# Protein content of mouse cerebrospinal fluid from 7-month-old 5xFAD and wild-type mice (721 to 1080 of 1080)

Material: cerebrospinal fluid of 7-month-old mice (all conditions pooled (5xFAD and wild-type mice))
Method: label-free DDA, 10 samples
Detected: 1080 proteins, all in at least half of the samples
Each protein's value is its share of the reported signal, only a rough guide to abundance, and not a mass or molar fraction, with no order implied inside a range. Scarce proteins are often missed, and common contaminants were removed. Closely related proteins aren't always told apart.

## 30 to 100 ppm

Acp1
Adamts4
Adgrl3
Albfm1
Asah1
Aspa
Bcam
Bmp1
C7
Camk2a
Cd47
Clic1
Col11a2
Col6a3
Cspg4
Cst7
Cytl1
Eif5a/Eif5a2
Endod1
Fabp5
Frzb
Galnt18
Galnt2
Glul
Gnptg
Gpx1
Grhpr
Grp
Heph
Hp
Ighv1-82
Ighv10-1
Igkv4-86
Il6st
Itgbl1
Kiaa0319
Lyz1
Manba
Mbl1
Mdga1
Metrnl
Mog
Msln
Mst1
Mtpn
Mup3
Olfml3
Pafah1b2
Pcdh10
Pcmt1
Pcsk1
Pgp
Plod3
Psma5
Ptprk
Rab7a
Rac1/Rac3
Saa4
Scn1b
Serpina7
Serpinb1a
Sh3bgrl
Skp1
Slc39a6
Smpd1
Tafa2
Tmem132c
Tubb4b
Ube2v2/Ube2v1
Uchl1
Vldlr

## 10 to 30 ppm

Abhd14b
Abracl
Actn4
Actr3
Adam11
Adgrb3
Adgre5
Adgrl2
Adh5
Adk
Adprh
Ahnak
Akap12
Aldh7a1
Amph
Anxa5
Atic
Atrn
B3GNT2
B4galnt1
Banf1
Bcat1
Bche
Bpgm
Bpnt1
Calb1
Calb2
Camk2b
Capg
Capza2
Capzb
Cbln2
Cbr1
Cd84
Cdh10
Cdh6
Cfl2
Chd6
Clstn2
Cltc
Cntn3
Col16a1
Col18a1
Col5a1
Col6a1
Comp
Cpm
Creld2
Crym
Csrp1
Cthrc1
Ctsf
Ctsh
Cxadr
Dcc
Ddah1
Ddah2
Dipk2b
Dpp3
Dsg2
Ecm2
Eef1a2
Eef2
Efnb1
Eif4a2/Eif4a1
Eml2
Entpd6
Epha7
Ephb2
Ephb6
Erap1
Erp44
Esd
Ext2
Fat2
Fbn1
Fgfr2
Fkbp4
Fuca2
Galns
Gdf11
Gfy
Ghr
Glb1
Glod4
Golim4
Golm1
Gpc4
Gpd1
Gsto1/Gsto2
H1-4
Hdhd2
Hepacam
Hk1
Hprt1
Hsp90aa1
Hspa4
Hspb1
Hyou1
Idua
Ighv1-50
Ighv1-81
Ighv14-1
Ighv5-9-1
Ighv7-3
Igkv12-41
Igkv12-46
Igkv4-53
Igkv6-15
Igkv6-32
Igkv8-28
Igsf21
Inpp1
Kazald1
Kit
Lama1
Lama4
Lcn2
Lcp1
Lgi1
Lgi3
Lman1
Lrp8
Lta4h
Lxn
Man1c1
Maneal
Masp1
Mdga2
Mdk
Mia3
Mrc1
Msn
Myl1
Myl6/Myl6b
Naga
Naglu
Ndst1
Nedd8
Nefl
Nenf
Nlgn1
Nme1
Notch2
Npepps
Nrp1
Nrp2
Nudt3
Obp1a
Otub1
P10404 MLV-related proviral Env polyprotein
Pdgfra
Pdxp
Pgls
Plekhb1
Plod2
Plxnb1
Plxnb3
Pnp
Postn
Ppa1
Ppp2r1a
Ppp5c
Prep
Prss35
Psma3
Psma6
Psme1
Ptpa
Ptprf
Ptprm
Pygb
Q91V76 Ester hydrolase C11orf54 homolog
Qprt
Rab11a/Rab11b
Rab14
Rhoa/Rhoc/Rhob
Rnh1
S100a11
S100a6
S100b
Scrn1
Scube2/Phxr5
Sdcbp
Sema3e
Sema3f
Sema6b
Slc12a5
Slc3a2
Smoc1
Sncg
Sord
Spp2
Spr
Sptan1
Sulf2
Syn1
Tafa1
Tagln3
Tbca
Tkt
Tmed7
Tmeff2
Tmem132d
Tmem9b
Tnc
Tnfrsf1a
Tnr
Tpm1
Tpm2
Tpm3-rs7
Tpm4
Txndc17
Txnl1
Uba1
Ube2d3/Ube2d2/Ube2d1
Ube2l3
Ube2n/Ube2t
Ubqln2
Unc5b
Unc5d
Vamp2/Vamp3/Vamp1
Vcan
Vcl
Vcp
Vmo1
Vnn3
Vwa7
Vwf
Wscd1

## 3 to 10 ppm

Aco2
Adss1
Akr1b8/Akr1b7
Angptl3
Apob
Arf2/Arf1/Arf3/…
Arpc2
Atp1a2/Atp1a3
Atp1b1
Camk2g
Cat
Ces2e
Ckmt2/Ckmt1
Cmpk1
Cndp2
Col12a1
Cryab
Cs
Cygb
Dhdh
Efhd2/Efhd1
Fasn
Galc
Glrx3
H2-Q4
Icam5
Inmt
Isyna1
Jup
Lamb1
Lrfn2
Map2
Marcksl1
Mbl2
Naaa
Pfkm
Pgd
Pls3
Ppp2ca/Ppp2cb
Prelp
Prl
Proc
Psma7/Psma8
Psmb1
Ptprt
Rab5a/Rab5b/Rab5c
Reck
Rpsa
Sema4a
Sptbn1
Tagln
Timp1
Txnrd1
Uchl3/Uchl4
Vat1l
Wbp2

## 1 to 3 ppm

5430402E10Rik
Aldh1l1
Tgm2